# TG 12:0_36:2

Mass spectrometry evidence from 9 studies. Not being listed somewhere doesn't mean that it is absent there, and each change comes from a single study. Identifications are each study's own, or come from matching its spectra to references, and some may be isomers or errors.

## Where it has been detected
blood plasma (Homo sapiens) — 3 studies
blood serum (Homo sapiens) — 1 study
umbilical cord blood plasma (Homo sapiens) — 1 study
MCF-7 cells (Homo sapiens) — 1 study
T-47D cells (Homo sapiens) — 1 study
A549 cells (Homo sapiens) — 1 study
bone marrow-derived macrophages (Mus musculus) — 1 study
white adipose tissue (Myotis lucifugus) — 1 study

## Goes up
bone marrow-derived macrophages from male C57BL/6J mice | acetylated LDL preload vs untreated | 1.5× (n=4)
bone marrow-derived macrophages from male C57BL/6J mice | TLR2 ligand (48 h) vs untreated | 3.7× (n=4)
bone marrow-derived macrophages from male C57BL/6J mice | TLR3 ligand (48 h) vs untreated | 2.2× (n=4)
bone marrow-derived macrophages from male C57BL/6J mice | TLR4 ligand (48 h) vs untreated | 5.9× (n=4); this study has 6 more such comparisons
bone marrow-derived macrophages differentiated in culture from C57BL/6J mice | TLR2 ligand (48 h) vs untreated | 1.9× (n=4)
bone marrow-derived macrophages differentiated in culture from C57BL/6J mice | TLR4 ligand (48 h) vs untreated | 2.3× (n=4)
bone marrow-derived macrophages differentiated in culture from C57BL/6J mice | TLR7 ligand (48 h) vs untreated | 2.8× (n=4)
bone marrow-derived macrophages differentiated in culture from C57BL/6J mice | TLR9 ligand (48 h) vs untreated | 2.6× (n=4)
bone marrow-derived macrophages from C57BL/6J mice | TLR4 ligand (48 h) vs untreated, wild type | 1.7× (n=4)
bone marrow-derived macrophages from C57BL/6J mice | TLR2 ligand (48 h) vs untreated, TRIF knockout | 1.6× (n=4)
bone marrow-derived macrophages from C57BL/6J mice | TLR3 ligand (48 h) vs untreated, TRIF knockout | 1.5× (n=4)
bone marrow-derived macrophages from C57BL/6J mice | TLR4 ligand (48 h) vs untreated, TRIF knockout | 1.6× (n=3)
bone marrow-derived macrophages from C57BL/6J mice, wild-type | TLR3 ligand vs untreated | 3.4× (n=4)
bone marrow-derived macrophages from C57BL/6J mice, wild-type | TLR4 ligand vs untreated | 1.8× (n=4)
bone marrow-derived macrophages from C57BL/6J mice, wild-type | TLR4 ligand plus interferon-gamma vs untreated | 9.2× (n=4)
bone marrow-derived macrophages from C57BL/6J mice, IFNAR knockout | interferon-gamma vs untreated, in IFNAR knockout cells | 1.7× (n=4); this study has 2 more such comparisons
human MCF-7 breast cancer cells | giredestrant plus palbociclib (7 days) vs DMSO | 1.5× (n=4)

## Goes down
human T-47D breast cancer cells | giredestrant (1 nM, 7 days) vs DMSO | 2.1× (n=4)
human T-47D breast cancer cells | palbociclib (200 nM, 7 days) vs DMSO | 2× (n=4)
human T-47D breast cancer cells | giredestrant plus palbociclib (7 days) vs DMSO | 4.1× (n=4)